# nuoD2 – NADH-quinone oxidoreductase subunit D 2, Streptomyces coelicolor

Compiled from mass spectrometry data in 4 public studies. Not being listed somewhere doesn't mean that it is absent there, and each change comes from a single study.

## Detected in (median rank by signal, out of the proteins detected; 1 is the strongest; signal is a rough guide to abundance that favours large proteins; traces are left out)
• cultured cells | rank 540 of 2000 (3 studies, 480 to 1100)

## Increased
• mycelium of Streptomyces coelicolor M1152 from batch fermentations | 65 h vs 33 h after inoculation (after vs before phosphate depletion) | 3-fold (n=3)
• Streptomyces coelicolor A3(2) scbA deletion strains grown on solid 79NG medium | atrA overexpression vs empty vector, both in scbA deletion strain, 27 h | 4.4-fold (n=3)

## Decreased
• Streptomyces coelicolor colonies grown on SFM agar | strain 2H1A vs wild type | 1.8-fold (n=3)
• Streptomyces coelicolor colonies grown on SFM agar | strain 2H1I vs wild type | 2.4-fold (n=3)
• Streptomyces coelicolor colonies grown on SFM agar | strain 9H1A vs wild type | 2.5-fold (n=3)
• Streptomyces coelicolor colonies grown on SFM agar | strain 9H1B vs wild type | 1.5-fold (n=3)